# CDYL2 – Chromodomain Y-like protein 2 in Homo sapiens

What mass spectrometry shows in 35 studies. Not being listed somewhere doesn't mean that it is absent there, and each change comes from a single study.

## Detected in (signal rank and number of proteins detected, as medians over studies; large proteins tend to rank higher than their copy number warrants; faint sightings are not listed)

- lymphoma cell lines; rank 2900 of 9100 (1 study)
- CD8+ CAR-T cells; rank 2600 of 6400 (1 study)
- MCF-7 cells; rank 3800 of 8000 (3 studies, 3600 to 4300)
- BT-20 cells; rank 4000 of 8100 (1 study)
- CD4+ CAR-T cells; rank 3300 of 5100 (1 study)
- LP-1 cells; rank 4200 of 8100 (1 study)
- JJN-3 cells; rank 4300 of 8400 (1 study)
- 22Rv1 cells; rank 3900 of 6000 (3 studies, 2300 to 4200)
- MCF7 and T47D cells; rank 4500 of 7400 (1 study)
- iPSC-derived dopaminergic neurons; rank 4900 of 8800 (1 study)
- U937 cells; rank 4800 of 7300 (1 study)
- LNCaP cells; rank 5600 of 8800 (1 study)
- RC-K8 cells; rank 5300 of 7800 (1 study)
- COR-L24 cells; rank 5900 of 8500 (1 study)
- brain endothelial cells; rank 5900 of 8500 (1 study)
- lung endothelial cells; rank 5900 of 8500 (1 study)
- HT-1080 cells; rank 6000 of 8900 (1 study)

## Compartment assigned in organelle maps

- nucleus; NCI-H1975 cells, NCI-H727 cells
- nucleus, including nucleolus; MCF7 cells, NCI-H322 cells

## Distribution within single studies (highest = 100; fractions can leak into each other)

- LCC2 cells 100, HCC1954 cells 44, MCF7 cells 35, SK-BR-3 cells 28, down to HCC1937 cells 11
- BT-20 cells 100, HCC1419 cells 97, MCF7 cells 84, T47D cells 41, down to HCC38 cells 21
- SUM185PE cells 100, MDA-MB-453 cells 77, HCC2157 cells 37, MDA-MB-231 cells 32, down to BT-549 cells 20
- 697 cells 100, A3 cells 63, RCH-ACV cells 48, COG-LL-402h cells 47, down to MHH-CALL-4 cells 4

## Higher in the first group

- day 1 vs day 0 of neuronal differentiation, in H9 human embryonic stem cells differentiating into induced neurons by NGN2 induction: 1.7× (n=2)
- day 2 vs day 0 of neuronal differentiation, in H9 human embryonic stem cells differentiating into induced neurons by NGN2 induction: 1.6× (n=2)
- day 6 vs day 0 of neuronal differentiation, in H9 human embryonic stem cells differentiating into induced neurons by NGN2 induction: 1.5× (n=2)
- day 8 vs day 0 of neuronal differentiation, in H9 human embryonic stem cells differentiating into induced neurons by NGN2 induction: 2× (n=2); this study has 2 more such comparisons
- day 5 vs day 3 of doxycycline-induced NGN3 differentiation, in human NGN3-inducible iPSC-derived neurons (NGN3m line) differentiated in culture: 2.9× (n=3)
- day 4 of differentiation vs day 0 iPSCs, in human Ff-I01 iPSCs differentiated into hepatocyte-like cells in 2D culture: 2.4× (n=2)
- day 7 of differentiation vs day 0 iPSCs, in human Ff-I01 iPSCs differentiated into hepatocyte-like cells in 2D culture: 3× (n=3)
- day 9 of differentiation vs day 0 iPSCs, in human Ff-I01 iPSCs differentiated into hepatocyte-like cells in 2D culture: 3.7× (n=3)
- day 11 of differentiation vs day 0 iPSCs, in human Ff-I01 iPSCs differentiated into hepatocyte-like cells in 2D culture: 4.1× (n=3); this study has 2 more such comparisons
- FGF4 (24 h) vs control, in human MCF-7 breast cancer cells: 1.6× (n=3)
- IFN-γ (24 h) vs no IFN-γ, both with negative control siRNA, in human NCI-H1944 lung adenocarcinoma cells: 1.4× (n=3)
- prostratin vs untreated, in human U1 promonocytic cells latently infected with HIV-1: 1.3× (n=3)
- DON vs untreated, in human U1 promonocytic cells latently infected with HIV-1: 1.3× (n=3)
- DON plus prostratin vs untreated, in human U1 promonocytic cells latently infected with HIV-1: 1.3× (n=3)
- H2O2 (60 min) vs untreated, in chromatin fraction of human U2OS cells: 1.6× (n=4)
- DON vs untreated, in human U937 promonocytic cells: 1.5× (n=3)
- DON plus prostratin vs untreated, in human U937 promonocytic cells: 1.6× (n=3)
- 1 nM R1881 for 14 h vs DMSO, in human VCaP prostate cancer cells after 2 days in hormone-deprived medium: 1.8× (n=3)
- 1 nM R1881 for 28 h vs DMSO, in human VCaP prostate cancer cells after 2 days in hormone-deprived medium: 1.7× (n=3)

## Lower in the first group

- PeS-9 (4 µM, 48 h) vs DMSO vehicle, in human 22Rv1 prostate cancer cells: 1.8× (n=3)
- PTGES3 CRISPRi knockdown vs control sgRNA, in human 22Rv1 prostate cancer cells expressing CRISPRi: 1.8× (n=3)
- day 3 of neuronal differentiation vs undifferentiated iPSCs, in human KOLF2.1J iPSCs differentiated into neurons in culture: 6.9× (n=5)
- day 7 of neuronal differentiation vs undifferentiated iPSCs, in human KOLF2.1J iPSCs differentiated into neurons in culture: 3.2× (n=5)
- day 10 of neuronal differentiation vs undifferentiated iPSCs, in human KOLF2.1J iPSCs differentiated into neurons in culture: 5.2× (n=5)
- day 14 of neuronal differentiation vs undifferentiated iPSCs, in human KOLF2.1J iPSCs differentiated into neurons in culture: 5× (n=5); this study has 2 more such comparisons
- palbociclib (7 days) vs DMSO, serum-free medium for the last 24 h, in human MDA-MB-231 breast cancer cells: 1.5× (n=3)

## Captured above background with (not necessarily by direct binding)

- H1.2 pull-down vs empty beads, in Strep-Tactin pull-downs from human HEK293T cell lysate: quantified only in H1.2 (n=3)